## UBE2J1 Ubiquitin-conjugating enzyme E2 J1, Homo sapiens [Q9Y385] (entries 1 to 207 of 414)

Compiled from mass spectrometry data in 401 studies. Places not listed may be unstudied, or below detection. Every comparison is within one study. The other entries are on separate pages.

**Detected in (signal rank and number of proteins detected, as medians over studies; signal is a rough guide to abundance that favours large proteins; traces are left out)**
bone marrow plasma cells	no. 1200 of 4900 (2 studies, 440 to 2000)
NCI-H929 cells	no. 1800 of 8500 (1 study)
OVCAR-8 cells	no. 1500 of 6000 (3 studies, 1300 to 2900)
platelets	no. 1100 of 3300 (6 studies, 830 to 1400)
cultured cancer cells	no. 1800 of 8300 (1 study)
THP-1 cells (Homo sapiens with Mycobacterium marinum)	no. 1200 of 3100 (1 study)
NCI-H292 cells	no. 1800 of 6000 (1 study)
blood platelets	no. 1200 of 2600 (2 studies, 1200 to 1300)
OCI-Ly1 cells	no. 2100 of 7900 (1 study)
PL-21 cells	no. 2000 of 5700 (1 study)
NALM-6 cells	no. 2400 of 8100 (1 study)
OCI-AML2 cells	no. 1800 of 4400 (2 studies, 1300 to 2300)
PEO1 cells	no. 2200 of 6300 (1 study)
monocyte-derived macrophages	no. 1900 of 5000 (6 studies, 1600 to 3700)
451Lu cells	no. 1700 of 4000 (1 study)
AMO-1 cells	no. 1800 of 3900 (2 studies, 1400 to 2100)
differentiated neural progenitor cells	no. 2200 of 5900 (1 study)
Huh7 cells (Homo sapiens with Severe acute respiratory syndrome coronavirus 2)	no. 2500 of 7600 (1 study)
iPSC-derived macrophages	no. 2700 of 9100 (1 study)
hepatic stellate cells	no. 2300 of 6400 (1 study)
lymphoblastoid cells	no. 1800 of 3600 (2 studies, 1700 to 1900)
jejunal enterocytes	no. 2400 of 6200 (1 study)
Ramos cells	no. 2300 of 5500 (4 studies, 1700 to 3400)
SK-MEL-28 cells	no. 3200 of 11000 (1 study)
KMS-34 cells	no. 2100 of 4700 (1 study)
iPSC-derived endothelial cells	no. 2500 of 6700 (1 study)
low-density neutrophils	no. 1800 of 3200 (1 study)
1BR3-hTERT cells	no. 2700 of 7400 (1 study)
leukemic stem/progenitor cells	no. 2800 of 7800 (1 study)
astrocytes (Homo sapiens with Human immunodeficiency virus 1 with Severe acute respiratory syndrome coronavirus 2)	no. 2400 of 5600 (1 study)
MOLM-13 cells	no. 2400 of 5800 (3 studies, 2300 to 2600)
liver sinusoidal endothelial cells	no. 2600 of 6800 (1 study)
ABC-1 cells	no. 1900 of 3300 (1 study)
OE33 cells	no. 2400 of 5500 (1 study)
Hs 578T cells	no. 2500 of 5800 (1 study)
cultured adipocytes	no. 2500 of 6000 (1 study)
22Rv1 cells	no. 2600 of 6100 (2 studies, 2000 to 3200)
placenta barrier model	no. 2800 of 7000 (1 study)
U-937 cells	no. 2600 of 5800 (5 studies, 1100 to 3400)
SD-1 cells	no. 2500 of 5700 (1 study)
astrocytes	no. 2500 of 5600 (1 study)
MM.1S cells	no. 2700 of 6400 (6 studies, 1400 to 4200)
EOL-1 cells	no. 2600 of 5900 (1 study)
mammary xenograft tumor (Homo sapiens with Mus musculus)	no. 3100 of 8300 (1 study)
astrocytes (Homo sapiens with Severe acute respiratory syndrome coronavirus 2)	no. 2600 of 5600 (1 study)
colon mucosa	no. 2300 of 4600 (2 studies)
OPM-2 cells	no. 3100 of 8100 (1 study)
coronary artery smooth muscle cells	no. 2200 of 4000 (1 study)
lung tumor	no. 2800 of 6600 (3 studies, 2100 to 4300)
HMy2.C1R cells	no. 3100 of 7700 (1 study)
OCI-AML3 cells	no. 2700 of 6000 (1 study)
MM6 cells	no. 2700 of 5900 (1 study)
LX-2 cells	no. 3000 of 7300 (2 studies, 2500 to 3500)
trophoblast stem cells	no. 2600 of 5200 (2 studies, 1700 to 3400)
Mono-Mac-6 cells	no. 2800 of 6000 (1 study)
THP-1 cells	no. 2800 of 5900 (6 studies, 1500 to 3300)
OV231 cells	no. 3000 of 7200 (1 study)
SNU-423 cells	no. 2900 of 6600 (1 study)
exocrine pancreas	no. 2700 of 5800 (2 studies, 1400 to 4100)
peripheral blood mononuclear cells	no. 2900 of 6100 (4 studies, 2000 to 3600)
293T cells (Homo sapiens with Severe acute respiratory syndrome coronavirus 2)	no. 3200 of 7600 (1 study)
293T cells	no. 3200 of 7600 (1 study)
cultured breast cell line	no. 3100 of 6900 (1 study)
THP-1 macrophages	no. 2800 of 5500 (6 studies, 2300 to 3900)
B cells	no. 2600 of 4900 (2 studies, 1600 to 3700)
tonsil	no. 2700 of 5000 (1 study)
TT cells	no. 3500 of 8100 (1 study)
transplanted colon organoids	no. 2600 of 4700 (1 study)
pancreas	no. 2900 of 5500 (2 studies, 1800 to 4000)
KG-1a cells	no. 3000 of 6000 (1 study)
RS4;11 cells	no. 3000 of 5800 (1 study)
induced neurons	no. 3400 of 7600 (3 studies, 3300 to 5100)
Huh7 cells (Homo sapiens with SARS coronavirus)	no. 3100 of 6500 (1 study)
MEL202 R625G-DEG cells	no. 3500 of 7900 (1 study)
tumor	no. 3100 of 6200 (1 study)
OCI-AML5 cells	no. 3000 of 5900 (1 study)
jejunal mucosa	no. 3200 of 6400 (1 study)
MV4-11 cells	no. 3500 of 7700 (2 studies, 3400 to 3600)
MDA-MB-231 cells	no. 3200 of 6300 (8 studies, middle half 2800 to 5100)
AML cells	no. 3200 of 6300 (2 studies, 2700 to 3600)
SKM-1 cells	no. 3100 of 6000 (1 study)
Huh7 cells (Homo sapiens with MERS coronavirus)	no. 3300 of 6900 (1 study)
SK-MEL-2 cells	no. 3300 of 6600 (1 study)
kidney tubular epithelial cells	no. 3900 of 9200 (1 study)
neutrophils	no. 2900 of 5000 (1 study)
Burkitt lymphoma tumor	no. 2800 of 4900 (1 study)
HFFF-TERT fibroblasts (Homo sapiens with human cytomegalovirus)	no. 3500 of 7300 (1 study)
fibroblasts	no. 3100 of 5700 (4 studies, 2500 to 4600)
mobilized peripheral blood CD34+ cells	no. 3800 of 8300 (1 study)
HK-2 cells (Homo sapiens with Severe acute respiratory syndrome coronavirus 2)	no. 2700 of 4300 (1 study)
kidney	no. 3300 of 6400 (1 study)
TIG-3 cells	no. 3400 of 6700 (1 study)
HAP1 cells	no. 3900 of 8600 (3 studies, 3300 to 6100)
UT-7 cells	no. 3200 of 5900 (1 study)
HEK293T cells	no. 3600 of 7200 (13 studies, middle half 3300 to 4700)
GP2d cells	no. 3300 of 6200 (1 study)
NCI-H2030 cells	no. 3200 of 5600 (2 studies, 2800 to 3600)
liver	no. 3000 of 5100 (4 studies, 2200 to 4900)
A1847 cells	no. 2800 of 4400 (1 study)
skin fibroblasts	no. 3000 of 5000 (2 studies, 2400 to 3700)
hepatocytes	no. 3100 of 5100 (1 study)
breast tumor	no. 3500 of 6700 (1 study)
iPSC-derived cardiac cells	no. 3600 of 6800 (1 study)
dermal microvascular endothelial cells	no. 3500 of 6500 (1 study)
lung	no. 4300 of 9800 (2 studies, 3900 to 4700)
A673 cells	no. 3500 of 6300 (1 study)
colon organoids	no. 3800 of 7400 (1 study)
MDA-MB-468 cells	no. 4100 of 8800 (2 studies, 3600 to 4600)
PLB-985 cells	no. 3400 of 5900 (1 study)
T cells	no. 3100 of 4900 (2 studies, 2800 to 3300)
U1 cells (Homo sapiens with Human immunodeficiency virus 1)	no. 3500 of 6400 (1 study)
LP-1 cells	no. 4000 of 8100 (1 study)
HL-60 cells	no. 3300 of 5700 (3 studies, 2600 to 3400)
SNU-387 cells	no. 3500 of 6300 (2 studies, 3100 to 3900)
SU.86.86 cells	no. 3900 of 7900 (1 study)
T2 cells	no. 3000 of 4700 (1 study)
embryonic stem cells	no. 4300 of 9300 (2 studies, 3800 to 4700)
colon	no. 3100 of 4800 (3 studies, 2700 to 3300)
SCaBER cells	no. 3300 of 5400 (1 study)
iPSC-derived retinal pigment epithelium	no. 3900 of 7600 (1 study)
iPSC-derived myoblasts	no. 3400 of 5700 (1 study)
CD4+ T cells	no. 3900 of 7700 (2 studies, 2600 to 5300)
HFFF2 cells (Homo sapiens with Human betaherpesvirus 5)	no. 3700 of 6800 (1 study)
Huh7 cells	no. 3900 of 7500 (8 studies, middle half 2900 to 4300)
Ishikawa cells	no. 3700 of 6800 (1 study)
blood neutrophils	no. 3100 of 4800 (2 studies, 2700 to 3500)
bronchial epithelial cells (Homo sapiens with Severe acute respiratory syndrome coronavirus 2)	no. 3300 of 5400 (1 study)
induced hepatocytes	no. 3500 of 5900 (1 study)
N/TERT-1 keratinocytes	no. 3800 of 6900 (1 study)
HT-1080 cells	no. 4200 of 8500 (2 studies, 3700 to 4700)
mesenchymal stem cells	no. 3800 of 6900 (2 studies, 2600 to 5000)
SNU-C5 cells (Homo sapiens with Escherichia coli)	no. 4400 of 9100 (1 study)
LNCaP AI cells	no. 3800 of 6700 (1 study)
PANC-1 cells	no. 3900 of 7200 (2 studies, 3400 to 4400)
bile duct	no. 3100 of 4600 (1 study)
proximal tubular epithelial cells	no. 3700 of 6400 (1 study)
SW480 cells	no. 4100 of 7900 (5 studies, 3600 to 5400)
liver spheroids	no. 3600 of 5900 (1 study)
pancreatic islets	no. 3500 of 5800 (2 studies, 2700 to 4400)
hTERT RPE-1 cells	no. 4100 of 7800 (2 studies, 3900 to 4400)
HEK293 cells	no. 4000 of 7200 (19 studies, middle half 3100 to 4500)
iPSC-derived cortical neurons	no. 3200 of 4600 (1 study)
SNU-C5 cells	no. 4200 of 8000 (1 study)
A549 cells (Homo sapiens with Simian adenovirus Y25 with Severe acute respiratory syndrome coronavirus 2)	no. 3700 of 6400 (1 study)
pancreatic neuroendocrine neoplasm	no. 3900 of 7000 (1 study)
colorectal tumor	no. 4200 of 8000 (2 studies, 4100 to 4300)
ARPE-19 cells	no. 4300 of 8300 (1 study)
CaOV3 cells	no. 3300 of 5000 (1 study)
Jurkat cells	no. 4300 of 8400 (3 studies, 4000 to 4800)
EA.hy926 cells	no. 4200 of 7900 (2 studies, 4100 to 4300)
iPSC-derived astrocytes	no. 3900 of 6800 (3 studies, 3500 to 4900)
Kasumi-1 cells	no. 3600 of 5900 (1 study)
SW1463 cells	no. 4400 of 8600 (1 study)
UM-UC-3 cells	no. 3400 of 5200 (1 study)
HEL92.1.7 cells	no. 3600 of 5800 (1 study)
endothelial colony forming cells	no. 4300 of 8300 (1 study)
colon goblet cells	no. 3900 of 6800 (1 study)
RCC4 cells	no. 3800 of 6300 (1 study)
bladder cancer cell lines	no. 3300 of 4900 (1 study)
KG-1 cells	no. 3700 of 6000 (1 study)
JJN-3 cells	no. 4400 of 8400 (1 study)
iPSC-derived neuronal cells	no. 4200 of 7600 (1 study)
SW620 cells	no. 4000 of 6800 (3 studies, 3900 to 5400)
OV81.2 cells	no. 4100 of 7200 (1 study)
ML-2 cells	no. 3700 of 5800 (1 study)
AsPC-1 cells	no. 4000 of 6700 (1 study)
sperm	no. 3400 of 5000 (3 studies, 2400 to 4500)
aortic endothelial cells	no. 3800 of 6100 (2 studies, 2200 to 5400)
SUM159PT cells	no. 3900 of 6400 (2 studies, 3700 to 4100)
HFFF2 cells	no. 4000 of 6700 (1 study)
fibroblasts (Homo sapiens with Human betaherpesvirus 5)	no. 4000 of 6900 (1 study)
liver endothelial cells	no. 4500 of 8400 (1 study)
peripheral blood leukemia cells	no. 3700 of 5700 (2 studies, 3500 to 3900)
bronchial epithelial cells (Homo sapiens with Severe acute respiratory syndrome-related coronavirus)	no. 3600 of 5400 (1 study)
colon cancer cells	no. 3800 of 6100 (1 study)
BLM cells	no. 4300 of 7700 (1 study)
RKO cells	no. 4200 of 7300 (3 studies, 4100 to 4700)
MCF7 and T47D cells	no. 4200 of 7400 (1 study)
kidney endothelial cells	no. 4500 of 8500 (1 study)
induced pluripotent stem cells	no. 4300 of 7800 (5 studies, 3600 to 6100)
pleura	no. 3700 of 5500 (1 study)
THP-1 macrophages (Homo sapiens with Vaccinia virus)	no. 4200 of 7200 (1 study)
colorectal adenoma	no. 3900 of 6300 (2 studies, 3600 to 4300)
ME-1 cells	no. 3800 of 5800 (1 study)
K562 cells	no. 4300 of 7500 (10 studies, middle half 3800 to 4700)
NCI-H1568 cells	no. 4200 of 7200 (1 study)
OVCAR-3 cells	no. 4700 of 8700 (2 studies, 4400 to 4900)
testis	no. 3800 of 5700 (1 study)
head and neck squamous cell carcinoma tumor	no. 4800 of 9200 (1 study)
synovial membrane	no. 4200 of 7000 (1 study)
SK-MEL-147 cells	no. 4500 of 8000 (1 study)
HUVEC	no. 4700 of 8500 (3 studies, 2400 to 5500)
intestinal organoid monolayers (Homo sapiens with microbial community)	no. 4000 of 6300 (1 study)
iPSC-derived cardiomyocytes	no. 4000 of 6200 (3 studies, 2300 to 6100)
cortical organoids	no. 4000 of 6100 (1 study)
luminal progenitor cells	no. 3900 of 5800 (1 study)
MRC-5 cells (Homo sapiens with Simian adenovirus Y25 with Severe acute respiratory syndrome coronavirus 2)	no. 3900 of 5900 (1 study)
T-REx-293 cells	no. 4800 of 8900 (1 study)
organotypic epidermis	no. 4200 of 6700 (1 study)
NB4 cells	no. 4000 of 6000 (1 study)
RC-K8 cells	no. 4500 of 7800 (1 study)
dermal fibroblasts	no. 3900 of 5800 (3 studies, 2800 to 4500)
iPSC-derived astrocytes (Homo sapiens with JC polyomavirus)	no. 4500 of 7600 (1 study)
bronchial epithelial cells	no. 3800 of 5500 (1 study)
PC-3 cells	no. 4500 of 7500 (3 studies, 3700 to 5000)
SaOS-2 cells	no. 4300 of 7000 (1 study)
Ewing sarcoma cells	no. 4400 of 7300 (1 study)